## Proteome of isolated pancreatic islets from wild-type male C57BL/6N mice [1-263 of 8421]

Pancreatic islets were isolated from 14-week-old male C57BL/6N mice fed standard chow and kept in culture for one to two days before lysis and label-free DIA mass spectrometry. Islets are clusters of endocrine cells: beta cells make insulin, alpha cells glucagon and delta cells somatostatin. These wild-type animals served as littermate controls for a mouse model of PDX1-MODY, a monogenic form of diabetes.

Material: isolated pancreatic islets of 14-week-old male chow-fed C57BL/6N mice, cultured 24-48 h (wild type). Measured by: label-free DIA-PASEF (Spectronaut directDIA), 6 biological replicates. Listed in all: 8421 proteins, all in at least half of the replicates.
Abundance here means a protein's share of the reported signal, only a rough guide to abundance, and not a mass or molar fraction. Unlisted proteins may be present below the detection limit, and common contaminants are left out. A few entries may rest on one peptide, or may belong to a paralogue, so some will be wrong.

1. Gcg, Pro-glucagon	0.57%
2. Tubb4b, Tubulin beta-4B chain	0.56%
3. H4c1, Histone H4	0.54%
4. Hspa5, Endoplasmic reticulum chaperone BiP	0.53%
5. H1-4, Histone H1.4	0.51%
6. Pdia3, Protein disulfide-isomerase A3	0.5%
7. Scg2, Secretogranin-2	0.47%
8. Mdh1, Malate dehydrogenase, cytoplasmic	0.46%
9. Chga, Chromogranin-A	0.44%
10. Calr, Calreticulin	0.42%
11. Eef1a1, Elongation factor 1-alpha 1	0.37%
12. Atp5f1b, ATP synthase F(1) complex catalytic subunit beta, mitochondrial	0.36%
13. Ins1, Insulin-1	0.34%
14. P4hb, Protein disulfide-isomerase	0.33%
15. Ywhaz, 14-3-3 protein zeta/delta	0.31%
16. Cpe, Carboxypeptidase E	0.3%
17. Ppia, Peptidyl-prolyl cis-trans isomerase A	0.3%
18. Ywhaq, 14-3-3 protein theta	0.29%
19. Sst, Somatostatin	0.29%
20. Scgn, Secretagogin	0.28%
21. Pebp1, Phosphatidylethanolamine-binding protein 1	0.28%
22. Atp5f1a, ATP synthase F(1) complex subunit alpha, mitochondrial	0.28%
23. Prdx6, Peroxiredoxin-6	0.27%
24. Hyou1, Hypoxia up-regulated protein 1	0.27%
25. Atp5po, ATP synthase peripheral stalk subunit OSCP, mitochondrial	0.27%
26. Acly, ATP-citrate synthase	0.26%
27. Pkm, Pyruvate kinase PKM	0.26%
28. Rpn1, Dolichyl-diphosphooligosaccharide--protein glycosyltransferase subunit 1	0.25%
29. Anxa5, Annexin A5	0.25%
30. Hadh, Hydroxyacyl-coenzyme A dehydrogenase, mitochondrial	0.25%
31. Tubb5, Tubulin beta-5 chain	0.24%
32. Nucb2, Nucleobindin-2	0.24%
33. Pdia6, Protein disulfide-isomerase A6	0.24%
34. Hsp90b1, Endoplasmin	0.24%
35. Sod1, Superoxide dismutase [Cu-Zn]	0.23%
36. Vdac1, Non-selective voltage-gated ion channel VDAC1	0.23%
37. Cyb5r3, NADH-cytochrome b5 reductase 3	0.23%
38. Ero1b, ERO1-like protein beta	0.22%
39. Lman1, Protein ERGIC-53	0.22%
40. Canx, Calnexin	0.2%
41. Calm1/Calm2/Calm3, Calmodulin-1	0.2%
42. Tmed10, Transmembrane emp24 domain-containing protein 10	0.19%
43. Sod2, Superoxide dismutase [Mn], mitochondrial	0.19%
44. Hspa8, Heat shock cognate 71 kDa protein	0.19%
45. Uggt1, UDP-glucose:glycoprotein glucosyltransferase 1	0.19%
46. Scg3, Secretogranin-3	0.19%
47. Ttr, Transthyretin	0.19%
48. Rab2a, Ras-related protein Rab-2A	0.19%
49. Hnrnpa2b1, Heterogeneous nuclear ribonucleoproteins A2/B1	0.18%
50. Hadhb, Trifunctional enzyme subunit beta, mitochondrial	0.18%
51. Mtatp8, ATP synthase F(0) complex subunit 8	0.18%
52. Aco2, Aconitate hydratase, mitochondrial	0.18%
53. Eno1, Alpha-enolase	0.18%
54. Apoa1, Apolipoprotein A-I	0.17%
55. Cltc, Clathrin heavy chain 1	0.17%
56. Slc25a3, Solute carrier family 25 member 3	0.17%
57. Rab27a, Ras-related protein Rab-27A	0.17%
58. Hspe1, 10 kDa heat shock protein, mitochondrial	0.17%
59. Got2, Aspartate aminotransferase, mitochondrial	0.17%
60. Pgam1, Phosphoglycerate mutase 1	0.17%
61. Pcsk2, Neuroendocrine convertase 2	0.17%
62. Rpl4, Large ribosomal subunit protein uL4	0.17%
63. Dpysl2, Dihydropyrimidinase-related protein 2	0.17%
64. Hsp90aa1, Heat shock protein HSP 90-alpha	0.16%
65. Slc25a5, ADP/ATP translocase 2	0.16%
66. Krt18, Keratin, type I cytoskeletal 18	0.16%
67. Pc, Pyruvate carboxylase, mitochondrial	0.16%
68. Treh, Trehalase	0.16%
69. C3, Complement C3	0.16%
70. Hnrnpk, Heterogeneous nuclear ribonucleoprotein K	0.15%
71. Idh2, Isocitrate dehydrogenase [NADP], mitochondrial	0.15%
72. Gapdh, Glyceraldehyde-3-phosphate dehydrogenase	0.15%
73. Gnai2, Guanine nucleotide-binding protein G(i) subunit alpha-2	0.15%
74. Prkcsh, Glucosidase 2 subunit beta	0.15%
75. Maob, Amine oxidase [flavin-containing] B	0.15%
76. Pcsk1n, ProSAAS	0.15%
77. Ins2, Insulin-2	0.15%
78. H1-0, Histone H1.0	0.15%
79. Tagln2, Transgelin-2	0.15%
80. Hnrnpd, Heterogeneous nuclear ribonucleoprotein D0	0.15%
81. Etfa, Electron transfer flavoprotein subunit alpha, mitochondrial	0.14%
82. Atp5f1c, ATP synthase F(1) complex subunit gamma, mitochondrial	0.14%
83. Ufm1, Ubiquitin-fold modifier 1	0.14%
84. Macroh2a1, Core histone macro-H2A.1	0.14%
85. Vat1, Synaptic vesicle membrane protein VAT-1 homolog	0.14%
86. Atp2a2, Sarcoplasmic/endoplasmic reticulum calcium ATPase 2	0.14%
87. Cyb5b, Cytochrome b5 type B	0.14%
88. Cct8, T-complex protein 1 subunit theta	0.14%
89. Rpl11, Large ribosomal subunit protein uL5	0.14%
90. Fkbp2, Peptidyl-prolyl cis-trans isomerase FKBP2	0.14%
91. Rps3, Small ribosomal subunit protein uS3	0.13%
92. Hspa9, Stress-70 protein, mitochondrial	0.13%
93. Ndufs1, NADH-ubiquinone oxidoreductase 75 kDa subunit, mitochondrial	0.13%
94. Prkar1a, cAMP-dependent protein kinase type I-alpha regulatory subunit	0.13%
95. Pgk1, Phosphoglycerate kinase 1	0.13%
96. Aldoa, Fructose-bisphosphate aldolase A	0.13%
97. Rps8, Small ribosomal subunit protein eS8	0.13%
98. Trap1, Heat shock protein 75 kDa, mitochondrial	0.13%
99. Pdia4, Protein disulfide-isomerase A4	0.13%
100. Ppib, Peptidyl-prolyl cis-trans isomerase B	0.13%
101. Rps25, Small ribosomal subunit protein eS25	0.13%
102. Prdx1, Peroxiredoxin-1	0.13%
103. Lman2, Vesicular integral-membrane protein VIP36	0.13%
104. Mdh2, Malate dehydrogenase, mitochondrial	0.13%
105. Ppy, Pancreatic polypeptide prohormone	0.13%
106. Vdac2, Non-selective voltage-gated ion channel VDAC2	0.13%
107. Hspd1, 60 kDa heat shock protein, mitochondrial	0.13%
108. Hnrnpu, Heterogeneous nuclear ribonucleoprotein U	0.12%
109. Krt8, Keratin, type II cytoskeletal 8	0.12%
110. Rps28, Small ribosomal subunit protein eS28	0.12%
111. Anxa4, Annexin A4	0.12%
112. Mlec, Malectin	0.12%
113. Gnao1, Guanine nucleotide-binding protein G(o) subunit alpha	0.12%
114. Rps19, Small ribosomal subunit protein eS19	0.12%
115. Sec31a, Protein transport protein Sec31A	0.12%
116. Ndufa4, Cytochrome c oxidase subunit NDUFA4	0.12%
117. Acta1, Actin, alpha skeletal muscle	0.12%
118. Hmgb1, High mobility group protein B1	0.12%
119. Uba1, Ubiquitin-like modifier-activating enzyme 1	0.12%
120. Rps14, Small ribosomal subunit protein uS11	0.12%
121. Cox4i1, Cytochrome c oxidase subunit 4 isoform 1, mitochondrial	0.12%
122. Ywhae, 14-3-3 protein epsilon	0.12%
123. Dstn, Destrin	0.12%
124. Mug1, Murinoglobulin-1	0.12%
125. Lamp2, Lysosome-associated membrane glycoprotein 2	0.11%
126. Fh, Fumarate hydratase, mitochondrial	0.11%
127. Vdac3, Non-selective voltage-gated ion channel VDAC3	0.11%
128. Stt3a, Dolichyl-diphosphooligosaccharide--protein glycosyltransferase subunit STT3A	0.11%
129. Arhgdia, Rho GDP-dissociation inhibitor 1	0.11%
130. Ddc, Aromatic-L-amino-acid decarboxylase	0.11%
131. Ogdh, 2-oxoglutarate dehydrogenase complex component E1	0.11%
132. Rtn4, Reticulon-4	0.11%
133. Park7, Parkinson disease protein 7 homolog	0.11%
134. Rps2, Small ribosomal subunit protein uS5	0.11%
135. Tubb2a, Tubulin beta-2A chain	0.11%
136. Copg1, Coatomer subunit gamma-1	0.11%
137. Etfb, Electron transfer flavoprotein subunit beta	0.11%
138. Ndufs3, NADH dehydrogenase [ubiquinone] iron-sulfur protein 3, mitochondrial	0.11%
139. Tpi1, Triosephosphate isomerase	0.11%
140. Rab3a, Ras-related protein Rab-3A	0.11%
141. Spcs1, Signal peptidase complex subunit 1	0.11%
142. Anxa6, Annexin A6	0.11%
143. Rps10, Small ribosomal subunit protein eS10	0.11%
144. Dad1, Dolichyl-diphosphooligosaccharide--protein glycosyltransferase subunit DAD1	0.1%
145. Tmed4, Transmembrane emp24 domain-containing protein 4	0.1%
146. Rpl31, Large ribosomal subunit protein eL31	0.1%
147. Nme2, Nucleoside diphosphate kinase B	0.1%
148. Atp1b1, Sodium/potassium-transporting ATPase subunit beta-1	0.1%
149. Dlat, Dihydrolipoyllysine-residue acetyltransferase component of pyruvate dehydrogenase complex, mitochondrial	0.1%
150. Rpn2, Dolichyl-diphosphooligosaccharide--protein glycosyltransferase subunit 2	0.1%
151. Ddost, Dolichyl-diphosphooligosaccharide--protein glycosyltransferase 48 kDa subunit	0.1%
152. Rpl23a, Large ribosomal subunit protein uL23	0.1%
153. Vcp, Transitional endoplasmic reticulum ATPase	0.1%
154. Pam, Peptidyl-glycine alpha-amidating monooxygenase	0.1%
155. Slc25a12, Electrogenic aspartate/glutamate antiporter SLC25A12, mitochondrial	0.1%
156. Atp6v1b2, V-type proton ATPase subunit B, brain isoform	0.1%
157. Pcsk1, Neuroendocrine convertase 1	0.1%
158. Ckb, Creatine kinase B-type	0.1%
159. Ganab, Neutral alpha-glucosidase AB	0.1%
160. Copb2, Coatomer subunit beta'	0.1%
161. Acat1, Acetyl-CoA acetyltransferase, mitochondrial	0.099%
162. Txn, Thioredoxin	0.099%
163. Rnh1, Ribonuclease inhibitor	0.098%
164. Rplp0, Large ribosomal subunit protein uL10	0.098%
165. Gstm1, Glutathione S-transferase Mu 1	0.098%
166. Rpl7, Large ribosomal subunit protein uL30	0.098%
167. Atp5mf, ATP synthase F(0) complex subunit f, mitochondrial	0.097%
168. Rplp2, Large ribosomal subunit protein P2	0.097%
169. Gorasp2, Golgi reassembly-stacking protein 2	0.097%
170. Rack1, Small ribosomal subunit protein RACK1	0.096%
171. Tmed5, Transmembrane emp24 domain-containing protein 5	0.096%
172. Eef1g, Elongation factor 1-gamma	0.096%
173. Hint1, Adenosine 5'-monophosphoramidase HINT1	0.096%
174. Aldh18a1, Delta-1-pyrroline-5-carboxylate synthase	0.096%
175. Mif, Macrophage migration inhibitory factor	0.095%
176. Atp5me, ATP synthase F(0) complex subunit e, mitochondrial	0.095%
177. Atp6v1a, V-type proton ATPase catalytic subunit A	0.095%
178. Atp5pd, ATP synthase peripheral stalk subunit d, mitochondrial	0.094%
179. Rpsa, Small ribosomal subunit protein uS2	0.094%
180. Nars1, Asparagine--tRNA ligase, cytoplasmic	0.094%
181. Prdx3, Thioredoxin-dependent peroxide reductase, mitochondrial	0.093%
182. Cand1, Cullin-associated NEDD8-dissociated protein 1	0.093%
183. Ywhab, 14-3-3 protein beta/alpha	0.093%
184. Idh3a, Isocitrate dehydrogenase [NAD] subunit alpha, mitochondrial	0.092%
185. Pgrmc1, Membrane-associated progesterone receptor component 1	0.092%
186. Pck2, Phosphoenolpyruvate carboxykinase [GTP], mitochondrial	0.092%
187. Hsp90ab1, Heat shock protein HSP 90-beta	0.091%
188. H1-5, Histone H1.5	0.091%
189. Eef2, Elongation factor 2	0.091%
190. Hbb-b1, Hemoglobin subunit beta-1	0.091%
191. Gng12, Guanine nucleotide-binding protein G(I)/G(S)/G(O) subunit gamma-12	0.091%
192. Hnrnpa3, Heterogeneous nuclear ribonucleoprotein A3	0.09%
193. Iqgap1, Ras GTPase-activating-like protein IQGAP1	0.09%
194. Ahcy, Adenosylhomocysteinase	0.089%
195. Rpl13, Large ribosomal subunit protein eL13	0.089%
196. Tpd52, Tumor protein D52	0.088%
197. Ndufa10, NADH dehydrogenase [ubiquinone] 1 alpha subcomplex subunit 10, mitochondrial	0.087%
198. Tmed9, Transmembrane emp24 domain-containing protein 9	0.087%
199. Hnrnpab, Heterogeneous nuclear ribonucleoprotein A/B	0.086%
200. Prdx5, Peroxiredoxin-5, mitochondrial	0.086%
201. Lrrc59, Leucine-rich repeat-containing protein 59	0.086%
202. Cnpy2, Protein canopy homolog 2	0.086%
203. Rpl12, Large ribosomal subunit protein uL11	0.086%
204. Krt7, Keratin, type II cytoskeletal 7	0.086%
205. Gdi1, Rab GDP dissociation inhibitor alpha	0.086%
206. Hadha, Trifunctional enzyme subunit alpha, mitochondrial	0.085%
207. Rps20, Small ribosomal subunit protein uS10	0.085%
208. Acbd3, Golgi resident protein GCP60	0.085%
209. Glrx, Glutaredoxin-1	0.085%
210. Scfd1, Sec1 family domain-containing protein 1	0.085%
211. Rab7a, Ras-related protein Rab-7a	0.084%
212. Cox6c, Cytochrome c oxidase subunit 6C	0.084%
213. Mthfd1, C-1-tetrahydrofolate synthase, cytoplasmic	0.084%
214. Rps3a, Small ribosomal subunit protein eS1	0.084%
215. Nucb1, Nucleobindin-1	0.084%
216. Atp1a1, Sodium/potassium-transporting ATPase subunit alpha-1	0.083%
217. Gpi, Glucose-6-phosphate isomerase	0.083%
218. Atp5f1d, ATP synthase F(1) complex subunit delta, mitochondrial	0.083%
219. Vapb, Vesicle-associated membrane protein-associated protein B	0.083%
220. Rps7, Small ribosomal subunit protein eS7	0.083%
221. Pdha1, Pyruvate dehydrogenase E1 component subunit alpha, somatic form, mitochondrial	0.083%
222. Rps9, Small ribosomal subunit protein uS4	0.083%
223. Abat, 4-aminobutyrate aminotransferase, mitochondrial	0.083%
224. Suclg2, Succinate--CoA ligase [GDP-forming] subunit beta, mitochondrial	0.082%
225. Sfxn1, Sideroflexin-1	0.082%
226. Atic, Bifunctional purine biosynthesis protein ATIC	0.082%
227. Rpl5, Large ribosomal subunit protein uL18	0.082%
228. Gdi2, Rab GDP dissociation inhibitor beta	0.082%
229. Ivd, Isovaleryl-CoA dehydrogenase, mitochondrial	0.082%
230. Erp44, Endoplasmic reticulum resident protein 44	0.081%
231. Rab1a, Ras-related protein Rab-1A	0.081%
232. Cct3, T-complex protein 1 subunit gamma	0.08%
233. Dld, Dihydrolipoyl dehydrogenase, mitochondrial	0.08%
234. Lgals3bp, Galectin-3-binding protein	0.08%
235. Fus, RNA-binding protein FUS	0.079%
236. Dnajc3, DnaJ homolog subfamily C member 3	0.079%
237. Sfpq, Splicing factor, proline- and glutamine-rich	0.079%
238. Cstb, Cystatin-B	0.079%
239. Ndufb10, NADH dehydrogenase [ubiquinone] 1 beta subcomplex subunit 10	0.079%
240. Fau, Ubiquitin-like FUBI-ribosomal protein eS30 fusion protein	0.078%
241. Myh9, Myosin-9	0.077%
242. Atp6v0d1, V-type proton ATPase subunit d 1	0.077%
243. St13, Hsc70-interacting protein	0.077%
244. Cox5a, Cytochrome c oxidase subunit 5A, mitochondrial	0.077%
245. Tkt, Transketolase	0.077%
246. Rpl29, Large ribosomal subunit protein eL29	0.077%
247. Npepps, Puromycin-sensitive aminopeptidase	0.076%
248. Tufm, Elongation factor Tu, mitochondrial	0.076%
249. Rps6, Small ribosomal subunit protein eS6	0.076%
250. Eef1b, Elongation factor 1-beta	0.075%
251. Rpl18, Large ribosomal subunit protein eL18	0.075%
252. Atp2a3, Sarcoplasmic/endoplasmic reticulum calcium ATPase 3	0.075%
253. Nnt, NAD(P) transhydrogenase, mitochondrial	0.075%
254. Cope, Coatomer subunit epsilon	0.075%
255. Chgb, Secretogranin-1	0.074%
256. Actn4, Alpha-actinin-4	0.073%
257. Usp5, Ubiquitin carboxyl-terminal hydrolase 5	0.073%
258. Ube2n, Ubiquitin-conjugating enzyme E2 N	0.073%
259. Rpl7a, Large ribosomal subunit protein eL8	0.073%
260. Pabpc1, Polyadenylate-binding protein 1	0.073%
261. Psma5, Proteasome subunit alpha type-5	0.072%
262. Hnrnpc, Heterogeneous nuclear ribonucleoproteins C1/C2	0.072%
263. Copa, Coatomer subunit alpha	0.072%

The endocrine character of the tissue is clear near the top, with pro-glucagon, insulin-1, somatostatin, chromogranin-A, secretogranins and the prohormone-processing enzyme carboxypeptidase E. ER chaperones and folding enzymes such as BiP, calreticulin, endoplasmin and several protein disulfide-isomerases are also prominent, as expected for cells that make large amounts of secreted hormone. Hemoglobin and inter-alpha-trypsin inhibitor likely come from blood or serum carried over during isolation and culture.